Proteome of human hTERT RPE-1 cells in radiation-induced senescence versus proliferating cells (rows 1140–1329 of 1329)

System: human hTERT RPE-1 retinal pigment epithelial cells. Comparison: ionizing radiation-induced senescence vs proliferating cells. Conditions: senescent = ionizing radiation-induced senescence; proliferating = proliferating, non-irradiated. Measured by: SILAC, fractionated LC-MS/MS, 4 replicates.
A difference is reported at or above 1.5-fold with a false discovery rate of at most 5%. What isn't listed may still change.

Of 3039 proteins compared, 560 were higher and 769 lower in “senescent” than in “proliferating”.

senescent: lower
  MRPS16 | 1.7x, 2/2 agree
  PPIG | 1.7x, 2/2 agree
  APEX1 | 1.7x, 4/4 agree
  ISCA2 | 1.7x, 2/2 agree
  CSDE1 | 1.7x, 4/4 agree
  POLR2C | 1.7x, 3/3 agree
  ANP32A | 1.7x, 3/3 agree
  ABCF2 | 1.7x, 4/4 agree
  IFI16 | 1.7x, 4/4 agree
  HNRNPA3 | 1.7x, 4/4 agree
  XPOT | 1.7x, 4/4 agree
  LSM14A | 1.7x, 4/4 agree
  IPO7 | 1.7x, 4/4 agree
  PRPF40A | 1.7x, 4/4 agree
  RPS14 | 1.7x, 2/2 agree
  DAZAP1 | 1.7x, 4/4 agree
  CNOT1 | 1.7x, 4/4 agree
  PABPC1 | 1.7x, 4/4 agree
  TFAM | 1.7x, 2/2 agree
  FAF1 | 1.7x, 3/3 agree
  MRPS9 | 1.7x, 2/2 agree
  PA2G4 | 1.7x, 4/4 agree
  NUDT21 | 1.7x, 2/2 agree
  SERBP1 | 1.7x, 4/4 agree
  SYNCRIP | 1.7x, 4/4 agree
  SMS | 1.7x, 3/3 agree
  MRPS15 | 1.7x, 2/2 agree
  MRPS31 | 1.7x, 2/2 agree
  IPO11 | 1.7x, 4/4 agree
  RAD50 | 1.7x, 4/4 agree
  RPL8 | 1.7x, 4/4 agree
  CSPG4 | 1.7x, 4/4 agree
  RPL4 | 1.7x, 4/4 agree
  SLTM | 1.7x, 4/4 agree
  NUP88 | 1.7x, 4/4 agree
  MAP3K20 | 1.7x, 3/3 agree
  RPL14 | 1.7x, 4/4 agree
  DDX6 | 1.7x, 4/4 agree
  CKAP5 | 1.7x, 4/4 agree
  RPS21 | 1.7x, 2/2 agree
  RASAL2 | 1.7x, 2/2 agree
  MYG1 | 1.7x, 4/4 agree
  MRPL14 | 1.6x, 3/3 agree
  USP11 | 1.6x, 2/2 agree
  GFM1 | 1.6x, 4/4 agree
  RPL13A/RPL13AP3 | 1.6x, 4/4 agree
  GLRX3 | 1.6x, 4/4 agree
  RAN | 1.6x, 4/4 agree
  THRAP3 | 1.6x, 4/4 agree
  RANGAP1 | 1.6x, 4/4 agree
  UGDH | 1.6x, 4/4 agree
  EIF2A | 1.6x, 4/4 agree
  ART4 | 1.6x, 3/3 agree
  FKBP4 | 1.6x, 4/4 agree
  CDC23 | 1.6x, 2/2 agree
  RPS25 | 1.6x, 2/2 agree
  MYO10 | 1.6x, 2/2 agree
  SLC2A1 | 1.6x, 3/3 agree
  GALNT7 | 1.6x, 4/4 agree
  EFHD2 | 1.6x, 3/3 agree
  LSM2 | 1.6x, 4/4 agree
  RBM4/RBM4B | 1.6x, 4/4 agree
  MRPS22 | 1.6x, 4/4 agree
  AASDHPPT | 1.6x, 4/4 agree
  XPO1 | 1.6x, 4/4 agree
  MRPL21 | 1.6x, 2/2 agree
  SRGAP2B/SRGAP2C/SRGAP2 | 1.6x, 2/2 agree
  KIFBP | 1.6x, 4/4 agree
  RPL13 | 1.6x, 4/4 agree
  GNL3L | 1.6x, 3/3 agree
  DNER | 1.6x, 3/3 agree
  MRPL39 | 1.6x, 3/3 agree
  TRA2A | 1.6x, 3/3 agree
  PAFAH1B3 | 1.6x, 4/4 agree
  NRP1 | 1.6x, 4/4 agree
  THUMPD1 | 1.6x, 4/4 agree
  RPL19 | 1.6x, 4/4 agree
  FTO | 1.6x, 3/3 agree
  RPL10A | 1.6x, 4/4 agree
  PUS1 | 1.6x, 3/3 agree
  MAT2B | 1.6x, 4/4 agree
  ILF2 | 1.6x, 4/4 agree
  POLR1A | 1.6x, 4/4 agree
  PPAT | 1.6x, 4/4 agree
  PARN | 1.6x, 4/4 agree
  EWSR1 | 1.6x, 4/4 agree
  FXR1 | 1.6x, 4/4 agree
  RPAP3 | 1.6x, 4/4 agree
  RANBP3 | 1.6x, 4/4 agree
  EIF4A1 | 1.6x, 4/4 agree
  UTRN | 1.6x, 4/4 agree
  MBNL1 | 1.6x, 4/4 agree
  RPL18 | 1.6x, 4/4 agree
  DDX17 | 1.6x, 4/4 agree
  SYMPK | 1.6x, 3/3 agree
  RPL31 | 1.6x, 4/4 agree
  YME1L1 | 1.6x, 3/3 agree
  LARP4B | 1.6x, 4/4 agree
  RPL12 | 1.6x, 4/4 agree
  RPL34 | 1.6x, 4/4 agree
  SCAF11 | 1.6x, 3/3 agree
  RPL24 | 1.6x, 4/4 agree
  RBM27 | 1.6x, 3/3 agree
  RPL6 | 1.6x, 4/4 agree
  RPS20 | 1.6x, 4/4 agree
  ITPRID2 | 1.6x, 4/4 agree
  WDR82 | 1.6x, 3/3 agree
  SMPD4 | 1.6x, 4/4 agree
  RPS4X/RPS4Y2 | 1.6x, 4/4 agree
  USP10 | 1.6x, 4/4 agree
  RPS29 | 1.6x, 2/2 agree
  GADD45GIP1 | 1.6x, 2/2 agree
  BIRC6 | 1.6x, 4/4 agree
  ACYP1 | 1.6x, 2/2 agree
  EIF4E2 | 1.6x, 2/2 agree
  DAP3 | 1.6x, 3/3 agree
  RPL27A | 1.6x, 4/4 agree
  SPATS2L | 1.6x, 4/4 agree
  MRPS34 | 1.6x, 3/3 agree
  LONP1 | 1.6x, 4/4 agree
  RPL23 | 1.6x, 4/4 agree
  RSF1 | 1.6x, 2/2 agree
  RPS13 | 1.6x, 4/4 agree
  POLR2J | 1.6x, 4/4 agree
  RPL21 | 1.6x, 4/4 agree
  C1QBP | 1.6x, 3/3 agree
  RPS10/RPS10P5 | 1.6x, 4/4 agree
  TACC1 | 1.6x, 4/4 agree
  SRPK1 | 1.6x, 4/4 agree
  ANKRD17 | 1.6x, 4/4 agree
  NOC2L | 1.6x, 2/2 agree
  COA6 | 1.6x, 3/3 agree
  NEGR1 | 1.6x, 4/4 agree
  MYEF2 | 1.6x, 4/4 agree
  NDE1/NDEL1 | 1.6x, 3/3 agree
  SRP19 | 1.6x, 3/3 agree
  MRPL13 | 1.6x, 3/3 agree
  HEXIM1 | 1.6x, 4/4 agree
  EIF4B | 1.6x, 4/4 agree
  NT5DC1 | 1.6x, 4/4 agree
  NAMPT | 1.6x, 4/4 agree
  PGAM5 | 1.5x, 4/4 agree
  MRPL4 | 1.5x, 4/4 agree
  MRPS17 | 1.5x, 4/4 agree
  TIMM9 | 1.5x, 4/4 agree
  DDX3X | 1.5x, 4/4 agree
  NUDCD1 | 1.5x, 3/3 agree
  HSPA9 | 1.5x, 4/4 agree
  CNOT9 | 1.5x, 2/2 agree
  RPS17 | 1.5x, 4/4 agree
  PTCD3 | 1.5x, 3/3 agree
  DNAJA3 | 1.5x, 4/4 agree
  FRYL | 1.5x, 3/3 agree
  RPS3 | 1.5x, 4/4 agree
  PSPC1 | 1.5x, 3/3 agree
  FMR1 | 1.5x, 4/4 agree
  MRPL53 | 1.5x, 2/2 agree
  ZC3H15 | 1.5x, 4/4 agree
  RRS1 | 1.5x, 4/4 agree
  GPD2 | 1.5x, 4/4 agree
  NUFIP2 | 1.5x, 4/4 agree
  RPL11 | 1.5x, 4/4 agree
  FH | 1.5x, 4/4 agree
  BCLAF1 | 1.5x, 4/4 agree
  HNRNPUL1 | 1.5x, 4/4 agree
  RPS7 | 1.5x, 4/4 agree
  HDGF | 1.5x, 4/4 agree
  RPL36AL/RPL36A | 1.5x, 2/2 agree
  ATRX | 1.5x, 2/2 agree
  DRG1 | 1.5x, 3/3 agree
  CLNS1A | 1.5x, 2/2 agree
  TSFM | 1.5x, 4/4 agree
  FBLL1 | 1.5x, 3/3 agree
  EHD4 | 1.5x, 3/3 agree
  OXCT1 | 1.5x, 4/4 agree
  YLPM1 | 1.5x, 4/4 agree
  UCHL5 | 1.5x, 4/4 agree
  IFT25 | 1.5x, 2/2 agree
  NUP214 | 1.5x, 4/4 agree
  IPO8 | 1.5x, 4/4 agree
  GGA2 | 1.5x, 2/2 agree
  ATXN10 | 1.5x, 4/4 agree
  CLPX | 1.5x, 4/4 agree
  NMNAT1 | 1.5x, 3/3 agree
  RPS19 | 1.5x, 4/4 agree
  TACO1 | 1.5x, 3/3 agree
  RPL3 | 1.5x, 4/4 agree
  CNOT2 | 1.5x, 2/2 agree
  JPT1 | 1.5x, 3/3 agree
  QSOX2 | 1.5x, 2/2 agree